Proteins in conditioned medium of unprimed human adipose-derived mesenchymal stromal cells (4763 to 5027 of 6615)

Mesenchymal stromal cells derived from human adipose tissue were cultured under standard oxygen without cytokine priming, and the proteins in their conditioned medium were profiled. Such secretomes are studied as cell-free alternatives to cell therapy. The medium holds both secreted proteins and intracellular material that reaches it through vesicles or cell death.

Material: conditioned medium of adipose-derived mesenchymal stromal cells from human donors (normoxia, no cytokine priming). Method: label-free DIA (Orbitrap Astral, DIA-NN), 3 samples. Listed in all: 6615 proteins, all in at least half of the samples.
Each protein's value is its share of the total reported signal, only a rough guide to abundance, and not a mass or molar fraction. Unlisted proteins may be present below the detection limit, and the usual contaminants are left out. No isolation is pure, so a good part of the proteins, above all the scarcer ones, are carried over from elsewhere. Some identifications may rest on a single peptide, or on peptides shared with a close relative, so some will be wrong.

gene_name	protein_name	amount (ppm)	seen_in	usual_location
SMARCAL1	SWI/SNF-related matrix-associated actin-dependent regulator of chromatin subfamily A-like protein 1	1.3	2/3	nucleus
NBEAL1	Neurobeachin-like protein 1	1.3	2/3	
NADK2	NAD kinase 2, mitochondrial	1.3	3/3	mitochondrion
SLC16A2	Monocarboxylate transporter 8	1.3	3/3	cell membrane and apical cell membrane
OTUD7B	OTU domain-containing protein 7B	1.3	3/3	cytoplasm and nucleus
CGAS	Cyclic GMP-AMP synthase	1.3	3/3	nucleus and chromosome
TRIM2	Tripartite motif-containing protein 2	1.3	3/3	cytoplasm
AKT3	RAC-gamma serine/threonine-protein kinase	1.3	3/3	nucleus and cytoplasm
PEX11B	Peroxisomal membrane protein 11B	1.3	3/3	peroxisome
PPP6R1	Serine/threonine-protein phosphatase 6 regulatory subunit 1	1.3	3/3	cytoplasm
TMLHE	Trimethyllysine dioxygenase, mitochondrial	1.3	2/3	mitochondrion
TEX14	Inactive serine/threonine-protein kinase TEX14	1.3	3/3	cytoplasm and midbody
NAA30	N-alpha-acetyltransferase 30	1.3	3/3	cytoplasm and nucleus
ELP3	Elongator complex protein 3	1.3	3/3	cytoplasm and nucleus
ERGIC2	Endoplasmic reticulum-Golgi intermediate compartment protein 2	1.3	3/3	endoplasmic reticulum and Golgi
TRAPPC12	Trafficking protein particle complex subunit 12	1.3	3/3	endoplasmic reticulum and nucleus
INTS1	Integrator complex subunit 1	1.3	2/3	nucleus
CHAC2	Glutathione-specific gamma-glutamylcyclotransferase 2	1.3	2/3	cytoplasm and cytosol
PDGFA	Platelet-derived growth factor subunit A	1.3	3/3	secreted
ANAPC5	Anaphase-promoting complex subunit 5	1.3	2/3	nucleus and cytoplasm
SMARCAD1	SWI/SNF-related matrix-associated actin-dependent regulator of chromatin subfamily A containing DEAD/H box 1	1.3	2/3	nucleus and chromosome
PCIF1	mRNA (2'-O-methyladenosine-N(6)-)-methyltransferase	1.3	2/3	nucleus
ANKZF1	tRNA endonuclease ANKZF1	1.3	2/3	cytoplasm
ZSWIM8	Zinc finger SWIM domain-containing protein 8	1.3	3/3	cytoplasm and cytosol
CRYBG1	Beta/gamma crystallin domain-containing protein 1	1.3	3/3	
PUM1	Pumilio homolog 1	1.3	3/3	cytoplasm and p-body
TMEM70	Transmembrane protein 70, mitochondrial	1.3	2/3	mitochondrion
NOL3	Nucleolar protein 3	1.2	2/3	nucleus and nucleolus
SUN1	SUN domain-containing protein 1	1.2	3/3	nucleus
RPTOR	Regulatory-associated protein of mTOR	1.2	3/3	lysosome and cytoplasm
TTC38	Tetratricopeptide repeat protein 38	1.2	3/3	
ABTB2	Ankyrin repeat and BTB/POZ domain-containing protein 2	1.2	2/3	
MRRF	Ribosome-recycling factor, mitochondrial	1.2	2/3	mitochondrion
DOCK10	Dedicator of cytokinesis protein 10	1.2	3/3	nucleus and cytoplasm
CBLB	E3 ubiquitin-protein ligase CBL-B	1.2	2/3	cytoplasm
PRXL2A	Peroxiredoxin-like 2A	1.2	2/3	cytoplasm and secreted
PIH1D1	PIH1 domain-containing protein 1	1.2	2/3	nucleus
SAMD4B	Protein Smaug homolog 2	1.2	3/3	cytoplasm and nucleus
AFTPH	Aftiphilin	1.2	2/3	cytoplasm and perinuclear region
VPS13A	Intermembrane lipid transfer protein VPS13A	1.2	3/3	mitochondrion and endoplasmic reticulum
ISY1	Pre-mRNA-splicing factor ISY1 homolog	1.2	3/3	nucleus
UTP25	U3 small nucleolar RNA-associated protein 25 homolog	1.2	3/3	nucleus and nucleolus
PHLDA1	Pleckstrin homology-like domain family A member 1	1.2	2/3	cytoplasm and cytoplasmic vesicle
PLCD3	1-phosphatidylinositol 4,5-bisphosphate phosphodiesterase delta-3	1.2	2/3	membrane and cytoplasm
UFSP2	Ufm1-specific protease 2	1.2	3/3	endoplasmic reticulum and cytoplasm
MGMT	Methylated-DNA--protein-cysteine methyltransferase	1.2	2/3	nucleus
MRPL24	Large ribosomal subunit protein uL24m	1.2	2/3	mitochondrion
TRADD	Tumor necrosis factor receptor type 1-associated DEATH domain protein	1.2	2/3	nucleus and cytoplasm
GTF3C3	General transcription factor 3C polypeptide 3	1.2	3/3	nucleus
TERF2IP	Telomeric repeat-binding factor 2-interacting protein 1	1.2	3/3	nucleus and cytoplasm
TDP1	Tyrosyl-DNA phosphodiesterase 1	1.2	2/3	nucleus and cytoplasm
PLVAP	Plasmalemma vesicle-associated protein	1.2	3/3	cell membrane and membrane
EDC3	Enhancer of mRNA-decapping protein 3	1.2	3/3	cytoplasm and p-body
NXF1	Nuclear RNA export factor 1	1.2	3/3	nucleus and nucleoplasm
UTP4	U3 small nucleolar RNA-associated protein 4 homolog	1.2	3/3	nucleus and nucleolus
VPS39	Vam6/Vps39-like protein	1.2	3/3	cytoplasm and lysosome
CTTNBP2NL	CTTNBP2 N-terminal-like protein	1.2	3/3	cell projection and lamellipodium
LIX1L	LIX1-like protein	1.2	3/3	
CSNK1G1	Casein kinase I isoform gamma-1	1.2	3/3	cytoplasm
SELENOH	Selenoprotein H	1.2	3/3	
ASPSCR1	Tether containing UBX domain for GLUT4	1.2	3/3	endomembrane system and endoplasmic reticulum
MED4	Mediator of RNA polymerase II transcription subunit 4	1.2	2/3	nucleus
RCHY1	RING finger and CHY zinc finger domain-containing protein 1	1.2	2/3	nucleus and cytoplasm
SLC22A3	Solute carrier family 22 member 3	1.2	2/3	cell membrane and apical cell membrane
JMJD7	Bifunctional peptidase and (3S)-lysyl hydroxylase JMJD7	1.2	2/3	nucleus and cytoplasm
ST7L	Suppressor of tumorigenicity 7 protein-like	1.2	2/3	membrane
POLR1A	DNA-directed RNA polymerase I subunit RPA1	1.2	2/3	nucleus and nucleolus
NCAPH	Condensin complex subunit 2	1.2	2/3	nucleus and cytoplasm
KIAA2013	Uncharacterized protein KIAA2013	1.2	3/3	membrane
GINM1	Glycoprotein integral membrane protein 1	1.2	3/3	membrane
KCTD21	BTB/POZ domain-containing protein KCTD21	1.2	2/3	
BOLA3	BolA-like protein 3	1.2	2/3	mitochondrion
RNASEH2C	Ribonuclease H2 subunit C	1.2	2/3	nucleus
ACVR1	Activin receptor type-1	1.2	2/3	membrane
OXA1L	Mitochondrial inner membrane protein OXA1L	1.2	3/3	mitochondrion
OSBPL2	Oxysterol-binding protein-related protein 2	1.2	2/3	cytoplasm and cytosol
TMEM87B	Transmembrane protein 87B	1.2	2/3	Golgi
SLC30A1	Proton-coupled zinc antiporter SLC30A1	1.2	3/3	cell membrane and basolateral cell membrane
RABGAP1	Rab GTPase-activating protein 1	1.2	3/3	cytoplasm and cytosol
DHRS7B	Dehydrogenase/reductase SDR family member 7B	1.2	3/3	endoplasmic reticulum
NDC1	Nucleoporin NDC1	1.2	3/3	nucleus and nuclear pore complex
RUFY2	RUN and FYVE domain-containing protein 2	1.2	2/3	nucleus
SIN3A	Paired amphipathic helix protein Sin3a	1.2	3/3	nucleus and nucleolus
MRPS10	Small ribosomal subunit protein uS10m	1.2	3/3	mitochondrion
HCCS	Holocytochrome c-type synthase	1.2	3/3	mitochondrion and membrane
ANKRD13D	Ankyrin repeat domain-containing protein 13D	1.2	2/3	cell membrane and late endosome
BTBD2	BTB/POZ domain-containing protein 2	1.2	2/3	cytoplasm
DPAGT1	UDP-N-acetylglucosamine--dolichyl-phosphate N-acetylglucosaminephosphotransferase	1.2	3/3	endoplasmic reticulum
ARHGAP24	Rho GTPase-activating protein 24	1.2	2/3	cytoplasm and cytoskeleton
NCR3LG1	Natural cytotoxicity triggering receptor 3 ligand 1	1.2	3/3	cell membrane
DNM3	Dynamin-3	1.2	2/3	cytoplasm and cytoskeleton
PPP2R2D	Serine/threonine-protein phosphatase 2A 55 kDa regulatory subunit B delta isoform	1.2	2/3	cytoplasm
ZC3H7B	Zinc finger CCCH domain-containing protein 7B	1.2	2/3	nucleus
PRPF39	Pre-mRNA-processing factor 39	1.1	2/3	nucleus
PPP1R13L	RelA-associated inhibitor	1.1	3/3	cytoplasm and nucleus
GAPDHS	Glyceraldehyde-3-phosphate dehydrogenase, testis-specific	1.1	3/3	cytoplasm
PPT2	Lysosomal thioesterase PPT2	1.1	2/3	lysosome
GAP43	Neuromodulin	1.1	3/3	cell membrane and cell projection
EVA1A	Protein eva-1 homolog A	1.1	2/3	endoplasmic reticulum and lysosome
DUSP23	Dual specificity protein phosphatase 23	1.1	2/3	cytoplasm and cytosol
MPG	DNA-3-methyladenine glycosylase	1.1	3/3	cytoplasm and mitochondrion
LARP4B	La-related protein 4B	1.1	3/3	cytoplasm and cytosol
KIFAP3	Kinesin-associated protein 3	1.1	2/3	
PDPK1	3-phosphoinositide-dependent protein kinase 1	1.1	2/3	cytoplasm and nucleus
COL9A1	Collagen alpha-1(IX) chain	1.1	3/3	secreted and extracellular space
TTI1	TELO2-interacting protein 1 homolog	1.1	2/3	cytoplasm
PALS1	Protein PALS1	1.1	2/3	Golgi and cell membrane
STAT5B	Signal transducer and activator of transcription 5B	1.1	3/3	cytoplasm and nucleus
GPR107	Protein GPR107	1.1	3/3	cell membrane and Golgi
UBAP2	Ubiquitin-associated protein 2	1.1	2/3	nucleus and chromosome
HOMER3	Homer protein homolog 3	1.1	3/3	cytoplasm and postsynaptic density
RRP7A	Ribosomal RNA-processing protein 7 homolog A	1.1	2/3	nucleus and nucleolus
COG1	Conserved oligomeric Golgi complex subunit 1	1.1	3/3	Golgi
MFAP1	Microfibrillar-associated protein 1	1.1	3/3	nucleus
ACP3	Prostatic acid phosphatase	1.1	3/3	secreted and cell membrane
DDX56	Probable ATP-dependent RNA helicase DDX56	1.1	3/3	nucleus and nucleolus
TRIM47	E3 ubiquitin-protein ligase TRIM47	1.1	2/3	cytoplasm and nucleus
LARP4	La-related protein 4	1.1	3/3	cytoplasm and stress granule
LRP4	Low-density lipoprotein receptor-related protein 4	1.1	2/3	cell membrane
MMRN1	Multimerin-1	1.1	3/3	secreted
RBBP5	Retinoblastoma-binding protein 5	1.1	3/3	nucleus
MRPL27	Large ribosomal subunit protein bL27m	1.1	3/3	mitochondrion
METTL9	Protein-L-histidine N-pros-methyltransferase	1.1	3/3	endoplasmic reticulum and mitochondrion
RTF1	RNA polymerase-associated protein RTF1 homolog	1.1	2/3	nucleus and nucleoplasm
NAF1	H/ACA ribonucleoprotein complex non-core subunit NAF1	1.1	3/3	cytoplasm and nucleus
GLE1	mRNA export factor GLE1	1.1	2/3	nucleus and cytoplasm
IFNAR2	Interferon alpha/beta receptor 2	1.1	2/3	cell membrane and secreted
FAR1	Fatty acyl-CoA reductase 1	1.1	3/3	peroxisome
CHCHD4	Mitochondrial intermembrane space import and assembly protein 40	1.1	2/3	mitochondrion
HS3ST3B1	Heparan sulfate glucosamine 3-O-sulfotransferase 3B1	1.1	3/3	Golgi
POLR1B	DNA-directed RNA polymerase I subunit RPA2	1.1	2/3	nucleus and nucleolus
WIPI1	WD repeat domain phosphoinositide-interacting protein 1	1.1	3/3	Golgi and endosome
BORCS5	BLOC-1-related complex subunit 5	1.1	2/3	lysosome
DNAJA3	DnaJ homolog subfamily A member 3, mitochondrial	1.1	3/3	mitochondrion and cytoplasm
ARFRP1	ADP-ribosylation factor-related protein 1	1.1	2/3	Golgi
SLC27A4	Long-chain fatty acid transport protein 4	1.1	3/3	endoplasmic reticulum
HAUS4	HAUS augmin-like complex subunit 4	1.1	2/3	cytoplasm and cytoskeleton
ALG8	Dolichyl pyrophosphate Glc1Man9GlcNAc2 alpha-1,3-glucosyltransferase	1.1	3/3	endoplasmic reticulum
FMNL2	Formin-like protein 2	1.1	3/3	cytoplasm
H2AC11/H2AC7/H2AC12/…	Histone H2A type 1	1.1	2/3	nucleus and chromosome
NDST2	Bifunctional heparan sulfate N-deacetylase/N-sulfotransferase 2	1.1	3/3	Golgi
PTBP3	Polypyrimidine tract-binding protein 3	1.1	3/3	
PRICKLE2	Prickle-like protein 2	1.1	3/3	nucleus
PLXDC1	Plexin domain-containing protein 1	1.1	2/3	secreted and cell membrane
GTF3C4	General transcription factor 3C polypeptide 4	1.1	3/3	nucleus
GOLM2	Protein GOLM2	1.1	3/3	membrane
EBF3	Transcription factor COE3	1.1	2/3	nucleus
DOCK11	Dedicator of cytokinesis protein 11	1.1	3/3	
NCAM2	Neural cell adhesion molecule 2	1.1	3/3	cell membrane
CCDC51	Mitochondrial potassium channel	1.1	2/3	mitochondrion
BAG4	BAG family molecular chaperone regulator 4	1.1	2/3	cytoplasm
ZFYVE16	Zinc finger FYVE domain-containing protein 16	1.1	2/3	cytoplasm and early endosome membrane
VEGFB	Vascular endothelial growth factor B	1.1	3/3	secreted
CILP2	Cartilage intermediate layer protein 2	1.1	3/3	secreted and extracellular space
ANKRD44	Serine/threonine-protein phosphatase 6 regulatory ankyrin repeat subunit B	1.1	3/3	
HPD	4-hydroxyphenylpyruvate dioxygenase	1.1	2/3	cytoplasm and endoplasmic reticulum
INTS9	Integrator complex subunit 9	1.1	2/3	nucleus and cytoplasm
LAMA3	Laminin subunit alpha-3	1.1	2/3	secreted and extracellular space
KIF14	Kinesin-like protein KIF14	1.1	2/3	nucleus and cytoplasm
TOMM7	Mitochondrial import receptor subunit TOM7 homolog	1.1	3/3	mitochondrion
SLAIN2	SLAIN motif-containing protein 2	1.1	3/3	cytoplasm and cytoskeleton
TIE1	Tyrosine-protein kinase receptor Tie-1	1.1	2/3	cell membrane
CPSF4	Cleavage and polyadenylation specificity factor subunit 4	1.1	3/3	nucleus
RIOX1	Ribosomal oxygenase 1	1.1	3/3	nucleus and nucleolus
UHRF1	E3 ubiquitin-protein ligase UHRF1	1.1	2/3	nucleus
RAB31	Ras-related protein Rab-31	1.1	3/3	Golgi and early endosome
ABCD1	ATP-binding cassette sub-family D member 1	1.1	3/3	peroxisome and mitochondrion
SMG8	Nonsense-mediated mRNA decay factor SMG8	1.1	2/3	
DNASE1L1	Deoxyribonuclease-1-like 1	1.1	2/3	endoplasmic reticulum
ALDH6A1	Methylmalonate-semialdehyde/malonate-semialdehyde dehydrogenase [acylating], mitochondrial	1.1	3/3	mitochondrion
SPIRE1	Protein spire homolog 1	1.1	2/3	cytoplasm and cytoskeleton
MED30	Mediator of RNA polymerase II transcription subunit 30	1.1	2/3	nucleus
DHPS	Deoxyhypusine synthase	1.1	2/3	
EXOG	Nuclease EXOG, mitochondrial	1.1	3/3	mitochondrion
FNDC3A	Fibronectin type-III domain-containing protein 3A	1.1	3/3	Golgi
TAMM41	Phosphatidate cytidylyltransferase, mitochondrial	1.1	3/3	mitochondrion
HAUS8	HAUS augmin-like complex subunit 8	1.1	2/3	cytoplasm and cytoskeleton
CCNK	Cyclin-K	1	2/3	nucleus
IRF2	Interferon regulatory factor 2	1	2/3	nucleus
VWCE	von Willebrand factor C and EGF domain-containing protein	1	2/3	secreted
SERF2	Small EDRK-rich factor 2	1	3/3	
RPL26L1	Ribosomal protein uL24-like	1	3/3	
PDF	Peptide deformylase, mitochondrial	1	2/3	mitochondrion
STRN4	Striatin-4	1	3/3	cytoplasm
Mgu	Uroporphyrinogen-III synthase	1	2/3	cytoplasm and cytosol
KCTD9	BTB/POZ domain-containing protein KCTD9	1	2/3	
RANBP10	Ran-binding protein 10	1	2/3	cytoplasm and cytosol
SYNJ2BP	Synaptojanin-2-binding protein	1	2/3	mitochondrion
ARFIP2	Arfaptin-2	1	3/3	Golgi
BAIAP2	BAR/IMD domain-containing adapter protein 2	1	3/3	cytoplasm and membrane
IFT52	Intraflagellar transport protein 52 homolog	1	2/3	cell projection and cilium
CDC40	Pre-mRNA-processing factor 17	1	2/3	nucleus
ABCB7	Iron-sulfur clusters transporter ABCB7, mitochondrial	1	2/3	mitochondrion
SDC2	Syndecan-2	1	3/3	membrane
NMRAL1	NmrA-like family domain-containing protein 1	1	2/3	cytoplasm and perinuclear region
MRPL48	Large ribosomal subunit protein mL48	1	2/3	mitochondrion
GPALPP1	GPALPP motifs-containing protein 1	1	3/3	
METTL13	eEF1A lysine and N-terminal methyltransferase	1	2/3	cytoplasm and nucleus
LRCH3	DISP complex protein LRCH3	1	3/3	cytoplasm
TRAPPC11	Trafficking protein particle complex subunit 11	1	3/3	Golgi
HAUS6	HAUS augmin-like complex subunit 6	1	3/3	cytoplasm and cytoskeleton
ATXN2	Ataxin-2	1	3/3	cytoplasm
RHOT1	Mitochondrial Rho GTPase 1	1	3/3	mitochondrion
CRMP1	Dihydropyrimidinase-related protein 1	1	2/3	cytoplasm and cytoskeleton
SYNC	Syncoilin	1	3/3	cytoplasm and perinuclear region
SPR	Sepiapterin reductase	1	2/3	cytoplasm
AKAP13	A-kinase anchor protein 13	1	3/3	cytoplasm and cytosol
EMC10	ER membrane protein complex subunit 10	1	3/3	endoplasmic reticulum and secreted
MTMR12	Myotubularin-related protein 12	1	2/3	cytoplasm and sarcoplasmic reticulum
LEMD3	Inner nuclear membrane protein Man1	1	3/3	nucleus
KRTDAP	Keratinocyte differentiation-associated protein	1	3/3	secreted
TTC9C	Tetratricopeptide repeat protein 9C	1	2/3	
ZDHHC20	Palmitoyltransferase ZDHHC20	1	2/3	Golgi and cell membrane
PIK3R2	Phosphatidylinositol 3-kinase regulatory subunit beta	1	3/3	
USP4	Ubiquitin carboxyl-terminal hydrolase 4	1	3/3	cytoplasm and nucleus
MRPL18	Large ribosomal subunit protein uL18m	1	2/3	mitochondrion
RGS19	Regulator of G-protein signaling 19	1	2/3	membrane
GEMIN2	Gem-associated protein 2	1	2/3	nucleus and gem
PIP4K2C	Phosphatidylinositol 5-phosphate 4-kinase type-2 gamma	0.99	2/3	endoplasmic reticulum and cytoplasm
PCDH17	Protocadherin-17	0.99	2/3	cell membrane
ALG9	Alpha-1,2-mannosyltransferase ALG9	0.99	2/3	endoplasmic reticulum
WNT5B	Protein Wnt-5b	0.99	2/3	secreted and extracellular space
SPCS1	Signal peptidase complex subunit 1	0.99	2/3	endoplasmic reticulum
HAUS3	HAUS augmin-like complex subunit 3	0.99	2/3	cytoplasm and cytoskeleton
PLEKHM2	Pleckstrin homology domain-containing family M member 2	0.99	2/3	cytoplasm and lysosome
HDDC3	Guanosine-3',5'-bis(diphosphate) 3'-pyrophosphohydrolase MESH1	0.99	3/3	
TTC39C	Tetratricopeptide repeat protein 39C	0.98	3/3	
CHURC1	Protein Churchill	0.98	2/3	
RAMAC	RNA guanine-N7 methyltransferase activating subunit	0.98	2/3	nucleus
MRPS5	Small ribosomal subunit protein uS5m	0.98	3/3	mitochondrion
UMAD1	UBAP1-MVB12-associated (UMA)-domain containing protein 1	0.98	2/3	
ZMYND8	MYND-type zinc finger-containing chromatin reader ZMYND8	0.98	3/3	nucleus and chromosome
ITM2C	Integral membrane protein 2C	0.98	2/3	lysosome and cell membrane
PAF1	RNA polymerase II-associated factor 1 homolog	0.97	3/3	nucleus
TRIM38	E3 ubiquitin-protein ligase TRIM38	0.97	3/3	cytoplasm
PRPF38A	Pre-mRNA-splicing factor 38A	0.97	3/3	nucleus
THTPA	Thiamine-triphosphatase	0.97	2/3	cytoplasm
PUS7	Pseudouridylate synthase 7 homolog	0.97	3/3	nucleus
RGN	Regucalcin	0.97	2/3	cytoplasm
UTP18	U3 small nucleolar RNA-associated protein 18 homolog	0.97	3/3	nucleus and nucleolus
PHYHD1	Phytanoyl-CoA dioxygenase domain-containing protein 1	0.97	3/3	
TRAF3IP1	TRAF3-interacting protein 1	0.96	2/3	cytoplasm and cytoskeleton
DNAJB14	DnaJ homolog subfamily B member 14	0.96	2/3	endoplasmic reticulum and nucleus
SYNPO2	Synaptopodin-2	0.95	3/3	nucleus and cytoplasm
DSE	Dermatan-sulfate epimerase	0.95	3/3	endoplasmic reticulum and Golgi
CALHM5	Calcium homeostasis modulator protein 5	0.95	3/3	membrane
INTS7	Integrator complex subunit 7	0.95	3/3	nucleus and chromosome
GSKIP	GSK3B-interacting protein	0.95	3/3	cytoplasm and nucleus
SLC26A2	Sulfate transporter	0.94	2/3	cell membrane and apical cell membrane
RPP25	Ribonuclease P protein subunit p25	0.94	2/3	nucleus and nucleolus
DNAJC19	Mitochondrial import inner membrane translocase subunit TIM14	0.94	3/3	mitochondrion
SGPP1	Sphingosine-1-phosphate phosphatase 1	0.94	3/3	endoplasmic reticulum and cell membrane
CNIH3	Protein cornichon homolog 3	0.93	3/3	postsynaptic cell membrane
ALG1	Chitobiosyldiphosphodolichol beta-mannosyltransferase	0.93	3/3	endoplasmic reticulum
BLOC1S2	Biogenesis of lysosome-related organelles complex 1 subunit 2	0.93	3/3	cytoplasm and cytoskeleton
MKRN2	E3 ubiquitin-protein ligase makorin-2	0.93	2/3	cytoplasm and nucleus
DYM	Dymeclin	0.93	2/3	cytoplasm and Golgi
TBC1D8B	TBC1 domain family member 8B	0.93	2/3	cytoplasm and cytosol
PHF10	PHD finger protein 10	0.93	2/3	nucleus
VSTM4	V-set and transmembrane domain-containing protein 4	0.93	2/3	secreted and cell membrane
RIN2	Ras and Rab interactor 2	0.93	2/3	cytoplasm
URB2	Unhealthy ribosome biogenesis protein 2 homolog	0.92	2/3	nucleus and nucleolus
NUP35	Nucleoporin NUP35	0.92	3/3	nucleus and nuclear pore complex
PRSS12	Neurotrypsin	0.92	2/3	secreted
RABGEF1	Rab5 GDP/GTP exchange factor	0.92	3/3	cytoplasm and early endosome